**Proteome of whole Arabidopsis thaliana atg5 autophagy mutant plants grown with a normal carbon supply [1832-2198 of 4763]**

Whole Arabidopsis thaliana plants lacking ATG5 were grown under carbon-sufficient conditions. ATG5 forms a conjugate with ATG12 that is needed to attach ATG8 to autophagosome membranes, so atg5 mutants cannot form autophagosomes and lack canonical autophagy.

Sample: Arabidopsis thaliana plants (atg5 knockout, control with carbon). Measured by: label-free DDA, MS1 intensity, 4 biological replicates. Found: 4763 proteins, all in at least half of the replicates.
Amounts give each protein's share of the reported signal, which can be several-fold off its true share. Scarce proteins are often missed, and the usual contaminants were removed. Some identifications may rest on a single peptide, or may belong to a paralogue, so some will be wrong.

1832. MFP2 – Peroxisomal fatty acid beta-oxidation multifunctional protein MFP2	38 ppm
1833. At1g09740 – (thale cress) hypothetical protein	38 ppm
1834. rpoA – DNA-directed RNA polymerase subunit alpha	38 ppm
1835. BXL6 – Probable beta-D-xylosidase 6	38 ppm
1836. CSN7 – COP9 signalosome complex subunit 7	38 ppm
1837. ADF1 – Actin-depolymerizing factor 1	38 ppm
1838. BRR2A – DExH-box ATP-dependent RNA helicase DExH12	38 ppm
1839. RABH1B – Ras-related protein RABH1b	38 ppm
1840. At4g01897 – At4g01897	38 ppm
1841. At1g42960 – Carboxyltransferase Interactor1	38 ppm
1842. PANK2 – Pantothenate kinase 2	38 ppm
1843. GH3.15 – Indole-3-acetic acid-amido synthetase GH3.15	38 ppm
1844. SECA1 – Protein translocase subunit SECA1, chloroplastic	37 ppm
1845. DJ1D – Protein DJ-1 homolog D	37 ppm
1846. At3g51000 – soluble epoxide hydrolase	37 ppm
1847. DEGP11 – Putative protease Do-like 11, mitochondrial	37 ppm
1848. APA2 – Aspartic proteinase A2	37 ppm
1849. GRH1 – GRR1-like protein 1	37 ppm
1850. AGD9 – Probable ADP-ribosylation factor GTPase-activating protein AGD9	37 ppm
1851. PMK – Phosphomevalonate kinase, peroxisomal	37 ppm
1852. At3g07470 – DUF538 family protein	37 ppm
1853. TIL – Temperature-induced lipocalin-1	37 ppm
1854. G6PD1 – Glucose-6-phosphate 1-dehydrogenase 1, chloroplastic	37 ppm
1855. At1g63290 – Ribulose-phosphate 3-epimerase	37 ppm
1856. PUB1 – Probable ubiquitin conjugation factor E4	37 ppm
1857. RBP47A – Polyadenylate-binding protein RBP47A	37 ppm
1858. At2g34560 – conserved in ciliated species and in the land plants 1	37 ppm
1859. UGT73B1 – UDP-glycosyltransferase 73B1	37 ppm
1860. At1g07040 – 2-oxoadipate dioxygenase/decarboxylase, chloroplastic	37 ppm
1861. At4g09520 – Uncharacterized protein AT4g09520	37 ppm
1862. PPA2 – Soluble inorganic pyrophosphatase 2	37 ppm
1863. AT1G29310.1	37 ppm
1864. At1g47710 – Serpin-ZX	37 ppm
1865. AGAL3 – Alpha-galactosidase 3	37 ppm
1866. AT5G47950.1 – HXXXD-type acyl-transferase family protein, BRASSINOSTEROID INACTIVATOR2	37 ppm
1867. FLA13 – Fasciclin-like arabinogalactan protein 13	37 ppm
1868. At1g21670 – (thale cress) hypothetical protein	37 ppm
1869. At3g20370 – TRAF-like family protein	37 ppm
1870. AT5G63620.1 – hexenal response 2	37 ppm
1871. At2g25310 – ER membrane protein complex subunit-like protein (DUF2012)	36 ppm
1872. EIF4B3 – Eukaryotic translation initiation factor 4B3	36 ppm
1873. NPF8.1 – Protein NRT1/ PTR FAMILY 8.1	36 ppm
1874. UCH2 – Ubiquitin carboxyl-terminal hydrolase 2	36 ppm
1875. AT1G20220.1	36 ppm
1876. BAM3 – Beta-amylase 3, chloroplastic	36 ppm
1877. ADF4 – Actin-depolymerizing factor 4	36 ppm
1878. YKT61 – VAMP-like protein YKT61	36 ppm
1879. MBD10 – Methyl-CpG-binding domain-containing protein 10	36 ppm
1880. RPL18A1 – Large ribosomal subunit protein eL20z	36 ppm
1881. TOM40-1 – Mitochondrial import receptor subunit TOM40-1	36 ppm
1882. At2g26230 – Uricase	36 ppm
1883. At1g73180 – Eukaryotic translation initiation factor 2A	36 ppm
1884. ELF5A-3 – Eukaryotic translation initiation factor 5A-3	36 ppm
1885. MKK2 – Mitogen-activated protein kinase kinase 2	36 ppm
1886. CCR4-1 – Carbon catabolite repressor protein 4 homolog 1	36 ppm
1887. RABE1A – Ras-related protein RABE1a	36 ppm
1888. MEFG2 – Elongation factor G-2, mitochondrial	36 ppm
1889. At2g40600 – Appr-1-p processing enzyme family protein	36 ppm
1890. At1g65820 – Glutathione S-transferase 3, mitochondrial	36 ppm
1891. FLK – Flowering locus K homology domain	36 ppm
1892. FMT – Clustered mitochondria protein	36 ppm
1893. AT1G66410.1 – calmodulin 4, CALMODULIN 4	36 ppm
1894. PRP8A – Pre-mRNA-processing-splicing factor 8A	35 ppm
1895. MES1 – Methylesterase 1	35 ppm
1896. AT3G23700.1 – S1 RNA-binding ribosomal protein 1	35 ppm
1897. SUMO1 – Small ubiquitin-related modifier 1	35 ppm
1898. At4g27585 – stomatin-like protein 1	35 ppm
1899. PP2AB1 – Serine/threonine protein phosphatase 2A 55 kDa regulatory subunit B alpha isoform	35 ppm
1900. At5g48960 – HAD-superfamily hydrolase, subfamily IG, 5'-nucleotidase	35 ppm
1901. GNA1 – Glucosamine 6-phosphate N-acetyltransferase	35 ppm
1902. ECH2 – Enoyl-CoA hydratase 2, peroxisomal	35 ppm
1903. RNC1 – Ribonuclease III domain-containing protein RNC1, chloroplastic	35 ppm
1904. PIP2-2 – Aquaporin PIP2-2	35 ppm
1905. At5g20060 – Alpha/beta-Hydrolases superfamily protein	35 ppm
1906. GLCAK1 – Glucuronokinase 1	35 ppm
1907. CBSCBS2 – SNF1-related protein kinase regulatory subunit gamma-1-like	35 ppm
1908. At3g01130 – ATP synthase E chain	35 ppm
1909. At2g30695 – peptidylprolyl isomerase	35 ppm
1910. NAA15 – N-terminal acetyltransferase A complex auxiliary subunit NAA15	35 ppm
1911. At3g15980 – Coatomer subunit beta'-3	35 ppm
1912. At1g29350 – RNA polymerase II degradation factor-like protein (DUF1296)	34 ppm
1913. CPK3 – Calcium-dependent protein kinase 3	34 ppm
1914. ENO3 – Cytosolic enolase 3	34 ppm
1915. AAO1 – Indole-3-acetaldehyde oxidase	34 ppm
1916. VPS26A – Vacuolar protein sorting-associated protein 26A	34 ppm
1917. AT5G08060.1	34 ppm
1918. UPF1 – Regulator of nonsense transcripts 1 homolog	34 ppm
1919. DLD – D-lactate dehydrogenase [cytochrome], mitochondrial	34 ppm
1920. FHY – Bifunctional riboflavin kinase/FMN phosphatase	34 ppm
1921. At1g28680 – COUMARIN SYNTHASE	34 ppm
1922. EXA1 – Protein ESSENTIAL FOR POTEXVIRUS ACCUMULATION 1	34 ppm
1923. At3g48810 – Pentatricopeptide repeat-containing protein At3g48810	34 ppm
1924. BCAT5 – Branched-chain-amino-acid aminotransferase 5, chloroplastic	34 ppm
1925. At3g11780 – MD-2-related lipid recognition domain-containing protein / ML domain-containing protein	34 ppm
1926. AT5G14030.1	34 ppm
1927. RER4 – Protein RETICULATA-RELATED 4, chloroplastic	34 ppm
1928. ISU1 – Iron-sulfur cluster assembly protein 1	34 ppm
1929. XTH24 – Xyloglucan endotransglucosylase/hydrolase protein 24	34 ppm
1930. At5g39590 – oxidation resistance 5	34 ppm
1931. PER12 – Peroxidase 12	34 ppm
1932. PFD6 – Prefoldin subunit 6	34 ppm
1933. LAP3 – Leucine aminopeptidase 3, chloroplastic	34 ppm
1934. At1g66530 – Arginine--tRNA ligase, cytoplasmic	33 ppm
1935. GSTU16 – Glutathione S-transferase U16	33 ppm
1936. THA2 – Probable low-specificity L-threonine aldolase 2	33 ppm
1937. VHA-G2 – V-type proton ATPase subunit G2	33 ppm
1938. PSAH2 – Photosystem I reaction center subunit VI-2, chloroplastic	33 ppm
1939. TIM9 – Mitochondrial import inner membrane translocase subunit TIM9	33 ppm
1940. E1-BETA-2 – Pyruvate dehydrogenase E1 component subunit beta-3, chloroplastic	33 ppm
1941. At5g44730 – (thale cress) hypothetical protein	33 ppm
1942. At1g53760 – (thale cress) hypothetical protein	33 ppm
1943. LHCB2.4 – Chlorophyll a-b binding protein 2.4, chloroplastic	33 ppm
1944. SDC – Serine decarboxylase	33 ppm
1945. At4g30310 – FGGY carbohydrate kinase domain-containing protein	33 ppm
1946. At3g17770 – At3g17770	33 ppm
1947. HIRD11 – Dehydrin HIRD11	33 ppm
1948. At4g13200 – Uncharacterized protein At4g13200, chloroplastic	33 ppm
1949. HSP70-2 – Heat shock 70 kDa protein 2	32 ppm
1950. KIN2 – Stress-induced protein KIN2	32 ppm
1951. CURT1A – Protein CURVATURE THYLAKOID 1A, chloroplastic	32 ppm
1952. At1g29670 – GDSL esterase/lipase At1g29670	32 ppm
1953. FATA2 – Oleoyl-acyl carrier protein thioesterase 2, chloroplastic	32 ppm
1954. AT1G49670.2	32 ppm
1955. MFDX2 – Adrenodoxin-like protein 2, mitochondrial	32 ppm
1956. AT1G20225.1	32 ppm
1957. GSTL2 – Glutathione S-transferase L2, chloroplastic	32 ppm
1958. At1g08370 – mRNA-decapping enzyme-like protein	32 ppm
1959. At1g02080 – Uncharacterized protein At1g02080	32 ppm
1960. AAE1 – Butanoate--CoA ligase AAE1	32 ppm
1961. PFD2 – Prefoldin subunit 2	32 ppm
1962. MTACP2 – Acyl carrier protein 2, mitochondrial	32 ppm
1963. At4g29480 – (thale cress) hypothetical protein	32 ppm
1964. TOM20-3 – Mitochondrial import receptor subunit TOM20-3	32 ppm
1965. TS2 – Threonine synthase 2, chloroplastic	32 ppm
1966. PRFB1 – Peptide chain release factor PrfB1, chloroplastic	32 ppm
1967. At5g16400 – Thioredoxin F2, chloroplastic	32 ppm
1968. WEB1 – Protein WEAK CHLOROPLAST MOVEMENT UNDER BLUE LIGHT 1	32 ppm
1969. PAB – Protein IN CHLOROPLAST ATPASE BIOGENESIS, chloroplastic	32 ppm
1970. CRT3 – Calreticulin-3	32 ppm
1971. CRR41 – Protein CHLORORESPIRATORY REDUCTION 41, chloroplastic	32 ppm
1972. SAD2 – Importin beta-like SAD2	32 ppm
1973. CYP28 – Peptidyl-prolyl cis-trans isomerase CYP28, chloroplastic	32 ppm
1974. HLP – Large ribosomal subunit protein uL14mz	32 ppm
1975. PDIL1-6 – Protein disulfide isomerase-like 1-6	32 ppm
1976. PYD2 – Dihydropyrimidinase	31 ppm
1977. At1g27030 – 2-oxoadipate dioxygenase/decarboxylase	31 ppm
1978. UGT76B1 – UDP-glycosyltransferase 76B1	31 ppm
1979. At5g17000 – 2-alkenal reductase [NAD(P)(+)]	31 ppm
1980. ABH1 – Nuclear cap-binding protein subunit 1	31 ppm
1981. At1g69250 – Uncharacterized protein	31 ppm
1982. UGT76C5 – UDP-glycosyltransferase 76C5	31 ppm
1983. AGAL1 – Alpha-galactosidase 1	31 ppm
1984. CSP1 – Cold shock protein 1	31 ppm
1985. PHYA – Phytochrome A	31 ppm
1986. FYPP3 – Phytochrome-associated serine/threonine-protein phosphatase 3	31 ppm
1987. At5g03430 – FAD synthase	31 ppm
1988. RANBP1C – Ran-binding protein 1 homolog c	31 ppm
1989. SNF4 – Sucrose nonfermenting 4-like protein	31 ppm
1990. PUX8 – Plant UBX domain-containing protein 8	31 ppm
1991. USP – UDP-sugar pyrophosphorylase	31 ppm
1992. AT3G63160.1 – outer envelope protein 7.2, outer envelope protein 6	31 ppm
1993. At2g21160 – Translocon-associated protein subunit alpha	31 ppm
1994. GASA1 – Gibberellin-regulated protein 1	31 ppm
1995. At5g02050 – At5g02050	31 ppm
1996. APP2 – Aminopeptidase P2	31 ppm
1997. LHCB4.2 – Chlorophyll a-b binding protein CP29.2, chloroplastic	31 ppm
1998. At5g19140 – (thale cress) hypothetical protein	31 ppm
1999. At5g64430 – At5g64430	30 ppm
2000. PRR2 – Pinoresinol reductase 2	30 ppm
2001. TIP41L – TIP41-like protein	30 ppm
2002. BXL1 – Beta-D-xylosidase 1	30 ppm
2003. AT1G71920.6 – HISTIDINE BIOSYNTHESIS 6B	30 ppm
2004. OEP163 – Outer envelope pore protein 16-3, chloroplastic/mitochondrial	30 ppm
2005. At3g19990 – Uncharacterized protein At3g19990	30 ppm
2006. At1g24050 – At1g24050/T23E23_11	30 ppm
2007. At4g22690 – cytochrome P450, family 706, subfamily A, polypeptide 1	30 ppm
2008. PRS1 – Ribose-phosphate pyrophosphokinase 1, chloroplastic	30 ppm
2009. At3g03980 – NADPH-dependent aldehyde reductase-like protein, chloroplastic	30 ppm
2010. CYP97B3 – Cytochrome P450 97B3, chloroplastic	30 ppm
2011. At2g42690 – Phospholipase A1-IIdelta	30 ppm
2012. At1g06650 – 1-aminocyclopropane-1-carboxylate oxidase homolog 3	30 ppm
2013. FKFBP – 6-phosphofructo-2-kinase/fructose-2,6-bisphosphatase	30 ppm
2014. At1g51060 – Probable histone H2A.1	30 ppm
2015. SMT2 – 24-methylenesterol C-methyltransferase 2	30 ppm
2016. FTRA2 – Ferredoxin-thioredoxin reductase subunit A2, chloroplastic	30 ppm
2017. HOZ – Non-canonical heme oxygenase HOZ, chloroplastic	30 ppm
2018. THA1 – Low-specificity L-threonine aldolase 1	30 ppm
2019. WHY1 – Single-stranded DNA-binding protein WHY1, chloroplastic	30 ppm
2020. AT4G38810.2 – CALCIUM SENSOR	30 ppm
2021. APK1 – Adenylyl-sulfate kinase 1, chloroplastic	30 ppm
2022. At3g62810 – (thale cress) hypothetical protein	30 ppm
2023. AT4G39040.1 – CRM family member subfamily 4	30 ppm
2024. At1g65010 – Putative WEB family protein At1g65010, chloroplastic	30 ppm
2025. RH6 – DEAD-box ATP-dependent RNA helicase 6	30 ppm
2026. OEP161 – Outer envelope pore protein 16-1, chloroplastic	30 ppm
2027. At1g72880 – AT1G72880 protein	29 ppm
2028. At4g03470 – Ankyrin repeat family protein	29 ppm
2029. At3g16190 – Probable inactive nicotinamidase At3g16190	29 ppm
2030. PTAC6 – PLASTID TRANSCRIPTIONALLY ACTIVE protein 6, chloroplastic	29 ppm
2031. AIG2C – Protein AIG2 C	29 ppm
2032. PRMT14 – Probable histone-arginine methyltransferase 1.4	29 ppm
2033. TADA – tRNA(adenine(34)) deaminase, chloroplastic	29 ppm
2034. GID8 – Protein GID8 homolog	29 ppm
2035. RTNLB1 – Reticulon-like protein B1	29 ppm
2036. TMN12 – Transmembrane 9 superfamily member 12	29 ppm
2037. MES10 – Methylesterase 10	29 ppm
2038. ABCF3 – ABC transporter F family member 3	29 ppm
2039. At1g52670 – biotin/lipoyl attachment domain containing 2, BCCP-Like Protein 1	29 ppm
2040. LSM5 – Sm-like protein LSM5	29 ppm
2041. At2g33410 – RNA-binding glycine-rich protein D2	29 ppm
2042. SLY1 – SEC1 family transport protein SLY1	29 ppm
2043. At1g43690 – Uncharacterized protein At1g43690	29 ppm
2044. PPI1 – Proton pump-interactor 1	29 ppm
2045. AATP2 – ADP,ATP carrier protein 2, chloroplastic	29 ppm
2046. At2g20690 – Riboflavin synthase	29 ppm
2047. BAG7 – BAG family molecular chaperone regulator 7	28 ppm
2048. NUDT26 – Nudix hydrolase 26, chloroplastic	28 ppm
2049. PER71 – Peroxidase 71	28 ppm
2050. PAO5 – Probable polyamine oxidase 5	28 ppm
2051. AT3G12915.1 – Ribosomal protein S5/Elongation factor G/III/V family protein	28 ppm
2052. At4g18930 – Cyclic phosphodiesterase	28 ppm
2053. At2g46140 – Desiccation-related protein At2g46140	28 ppm
2054. NBP35 – Cytosolic Fe-S cluster assembly factor NBP35	28 ppm
2055. STR2 – Thiosulfate/3-mercaptopyruvate sulfurtransferase 2	28 ppm
2056. CRR6 – Protein CHLORORESPIRATORY REDUCTION 6, chloroplastic	28 ppm
2057. DRT102 – DNA damage-repair/toleration protein DRT102	28 ppm
2058. OVA4 – Tryptophan--tRNA ligase, chloroplastic/mitochondrial	28 ppm
2059. GATL1 – Probable galacturonosyltransferase-like 1	28 ppm
2060. UCH3 – Ubiquitin carboxyl-terminal hydrolase 3	28 ppm
2061. At4g13180 – Uncharacterized protein	28 ppm
2062. AIR12 – Auxin-induced in root cultures protein 12	28 ppm
2063. GUN4 – Tetrapyrrole-binding protein, chloroplastic	28 ppm
2064. GGH2 – Gamma-glutamyl hydrolase 2	28 ppm
2065. CHY1 – 3-hydroxyisobutyryl-CoA hydrolase 1	28 ppm
2066. RBSK – Ribokinase	28 ppm
2067. FPP7 – Filament-like plant protein 7	28 ppm
2068. PRF3 – Profilin-3	28 ppm
2069. At5g08100 – Isoaspartyl peptidase/L-asparaginase 1	28 ppm
2070. At1g11360 – UspA domain-containing protein	28 ppm
2071. At1g67350 – At1g67350	28 ppm
2072. At5g21060 – Homoserine dehydrogenase	28 ppm
2073. At4g31790 – Probable diphthine methyl ester synthase	28 ppm
2074. MAGO – Protein mago nashi homolog	28 ppm
2075. ATTI4 – Defensin-like protein 196	28 ppm
2076. At3g08760 – ATSIK	28 ppm
2077. At3g47560 – Alpha/beta-Hydrolases superfamily protein	27 ppm
2078. RPN3B – 26S proteasome non-ATPase regulatory subunit 3 homolog B	27 ppm
2079. HSP70-4 – Heat shock 70 kDa protein 4	27 ppm
2080. At1g56700 – Peptidase C15, pyroglutamyl peptidase I-like protein	27 ppm
2081. PAHX – Phytanoyl-CoA dioxygenase	27 ppm
2082. At1g60000 – AT1G60000 protein	27 ppm
2083. ADF2 – Actin-depolymerizing factor 2	27 ppm
2084. At2g33590 – CCR(Cinnamoyl coA:NADP oxidoreductase)-like 1	27 ppm
2085. At1g04430 – Probable methyltransferase PMT8	27 ppm
2086. At1g77060 – Carboxyvinyl-carboxyphosphonate phosphorylmutase, chloroplastic	27 ppm
2087. CML14 – Probable calcium-binding protein CML14	27 ppm
2088. DRP2B – Dynamin-2B	27 ppm
2089. VDAC4 – Mitochondrial outer membrane protein porin 4	27 ppm
2090. MSRB3 – Peptide methionine sulfoxide reductase B3	27 ppm
2091. At1g15730 – At1g15730/F7H2_7	27 ppm
2092. AT3G01740.1	27 ppm
2093. EMB1187 – Probable ethanolamine kinase	27 ppm
2094. ATG3 – Autophagy-related protein 3	27 ppm
2095. At1g43190 – Polypyrimidine tract-binding protein homolog 3	27 ppm
2096. STR18 – Thiosulfate sulfurtransferase 18	27 ppm
2097. At4g08520 – Coatomer subunit zeta-3	27 ppm
2098. PFD4 – Prefoldin subunit 4	27 ppm
2099. SPP3B – Probable sucrose-phosphatase 3b	27 ppm
2100. UGT71B1 – UDP-glycosyltransferase 71B1	27 ppm
2101. At3g04480 – Diphthine--ammonia ligase	27 ppm
2102. SEC24C – Protein transport protein SEC24 C	27 ppm
2103. LACS9 – Long chain acyl-CoA synthetase 9, chloroplastic	27 ppm
2104. At1g77330 – 1-aminocyclopropane-1-carboxylate oxidase 5	27 ppm
2105. CYP19-2 – Peptidyl-prolyl cis-trans isomerase CYP19-2	27 ppm
2106. U2A' – U2 small nuclear ribonucleoprotein A'	27 ppm
2107. GRXC4 – Glutaredoxin-C4	27 ppm
2108. ISE2 – DExH-box ATP-dependent RNA helicase DExH15 chloroplastic	26 ppm
2109. MT-CYB – Cytochrome b	26 ppm
2110. RAD23C – Ubiquitin receptor RAD23c	26 ppm
2111. SUS4 – Sucrose synthase 4	26 ppm
2112. At5g56260 – Putative 4-hydroxy-4-methyl-2-oxoglutarate aldolase 3	26 ppm
2113. BOU – Mitochondrial carnitine/acylcarnitine carrier-like protein	26 ppm
2114. At3g15450 – Aluminum induced protein with YGL and LRDR motifs	26 ppm
2115. BCE2 – Lipoamide acyltransferase component of branched-chain alpha-keto acid dehydrogenase complex, mitochondrial	26 ppm
2116. At1g23440 – (thale cress) hypothetical protein	26 ppm
2117. PRP19B – Pre-mRNA-processing factor 19 homolog 2	26 ppm
2118. At1g09150 – (thale cress) hypothetical protein	26 ppm
2119. CBSX1 – CBS domain-containing protein CBSX1, chloroplastic	26 ppm
2120. At3g07090 – AT3G07090 protein	26 ppm
2121. At3g15290 – (thale cress) hypothetical protein	26 ppm
2122. At1g21065 – Uncharacterized protein At1g21065	26 ppm
2123. MAG5 – Protein transport protein SEC16A homolog	26 ppm
2124. PRMT10 – Protein arginine N-methyltransferase PRMT10	26 ppm
2125. SCPL8 – Serine carboxypeptidase-like 8	26 ppm
2126. At3g47000 – Glycosyl hydrolase family protein	26 ppm
2127. MSI2 – WD-40 repeat-containing protein MSI2	26 ppm
2128. CLPD – Chaperone protein ClpD, chloroplastic	26 ppm
2129. LTD – Protein LHCP TRANSLOCATION DEFECT	25 ppm
2130. AXR1 – NEDD8-activating enzyme E1 regulatory subunit AXR1	25 ppm
2131. RBG5 – Glycine-rich RNA-binding protein 5, mitochondrial	25 ppm
2132. SCPL26 – Serine carboxypeptidase-like 26	25 ppm
2133. At2g31060 – EMBRYO DEFECTIVE 2785	25 ppm
2134. At3g23620 – Ribosome production factor 2 homolog	25 ppm
2135. AT3G28290.1	25 ppm
2136. SEC23B – Protein transport protein SEC23 B	25 ppm
2137. OBGL – GTP-binding protein OBGC, chloroplastic	25 ppm
2138. MDC12.19 – Protein GET4	25 ppm
2139. PMD2 – Peroxisomal and mitochondrial division factor 2	25 ppm
2140. RACK1C – Small ribosomal subunit protein RACK1x	25 ppm
2141. CLO – 110 kDa U5 small nuclear ribonucleoprotein component CLO	25 ppm
2142. At5g47890 – NADH dehydrogenase [ubiquinone] 1 alpha subcomplex subunit 2	25 ppm
2143. At2g44760 – Dihydroorotate dehydrogenase (DUF3598)	25 ppm
2144. CHI3 – Probable chalcone--flavanone isomerase 3	25 ppm
2145. BETAC-AD – Beta-adaptin-like protein C	25 ppm
2146. UKL4 – Uridine kinase-like protein 4	25 ppm
2147. MAP65-1 – 65-kDa microtubule-associated protein 1	25 ppm
2148. TFCA – Tubulin-folding cofactor A	25 ppm
2149. RBP47C' – Polyadenylate-binding protein RBP47C'	25 ppm
2150. PA200 – Proteasome activator subunit 4	25 ppm
2151. NUCL1 – Nucleolin 1	25 ppm
2152. WAV2 – Alpha/beta hydrolase domain-containing protein WAV2	25 ppm
2153. NIFU4 – NifU-like protein 4, mitochondrial	25 ppm
2154. At1g03350 – BSD domain-containing protein	25 ppm
2155. RAD23B – Ubiquitin receptor RAD23b	25 ppm
2156. BIO2 – Biotin synthase, mitochondrial	24 ppm
2157. At3g63000 – NPL4-like protein 1	24 ppm
2158. KCR1 – Very-long-chain 3-oxoacyl-CoA reductase 1	24 ppm
2159. BOLA4 – Protein BOLA4, chloroplastic/mitochondrial	24 ppm
2160. At4g15545 – Uncharacterized protein At4g15545	24 ppm
2161. ACBP4 – Acyl-CoA-binding domain-containing protein 4	24 ppm
2162. AAE13 – Malonate--CoA ligase	24 ppm
2163. At4g13350 – NSP (nuclear shuttle protein)-interacting GTPase	24 ppm
2164. At1g02475 – Polyketide cyclase/dehydrase and lipid transport superfamily protein	24 ppm
2165. EMB2369 – Leucine--tRNA ligase, chloroplastic/mitochondrial	24 ppm
2166. VIK – Serine/threonine-protein kinase VIK	24 ppm
2167. NUDT16 – Nudix hydrolase 16, mitochondrial	24 ppm
2168. At3g51130 – PHAF1 protein At3g51130	24 ppm
2169. At3g29185 – Domain of unknown function (DUF3598)	24 ppm
2170. DUT – Deoxyuridine 5'-triphosphate nucleotidohydrolase	24 ppm
2171. AT4G16060.1	24 ppm
2172. At5g67630 – Reptin, RVB2, RuvBL2, Tip49b	24 ppm
2173. FIP1 – GEM-like protein 1	24 ppm
2174. ALY3 – THO complex subunit 4C	24 ppm
2175. HAG2 – Histone acetyltransferase type B catalytic subunit	24 ppm
2176. At4g02530 – Thylakoid lumenal 16.5 kDa protein, chloroplastic	24 ppm
2177. RP1 – Pyruvate, phosphate dikinase regulatory protein 1, chloroplastic	24 ppm
2178. At3g10405 – At3g10405	24 ppm
2179. At1g08110 – Lactoylglutathione lyase	24 ppm
2180. APS3 – ATP-sulfurylase 3, chloroplastic	24 ppm
2181. UREG – Urease accessory protein G	24 ppm
2182. AT3G61990.1 – O-MTase family 3 protein	24 ppm
2183. At5g11680 – Classical AGP protein	24 ppm
2184. NUDT23 – Nudix hydrolase 23, chloroplastic	24 ppm
2185. AAE17 – Probable acyl-activating enzyme 17, peroxisomal	24 ppm
2186. rpl33 – Large ribosomal subunit protein bL33c	24 ppm
2187. CSY2 – Citrate synthase 2, peroxisomal	24 ppm
2188. NUDT7 – Nudix hydrolase 7	23 ppm
2189. CAS1 – Cycloartenol synthase	23 ppm
2190. AT3G07720.1	23 ppm
2191. PAP10 – Probable plastid-lipid-associated protein 10, chloroplastic	23 ppm
2192. petB – Cytochrome b6	23 ppm
2193. UGT71C5 – UDP-glycosyltransferase 71C5	23 ppm
2194. PCBER1 – Phenylcoumaran benzylic ether reductase 1	23 ppm
2195. At2g26780 – ARM repeat superfamily protein	23 ppm
2196. At5g18800 – NADH dehydrogenase [ubiquinone] 1 alpha subcomplex subunit 8-B	23 ppm
2197. RIBA2 – Monofunctional riboflavin biosynthesis protein RIBA 2, chloroplastic	23 ppm
2198. KTI5 – Kunitz trypsin inhibitor 5	23 ppm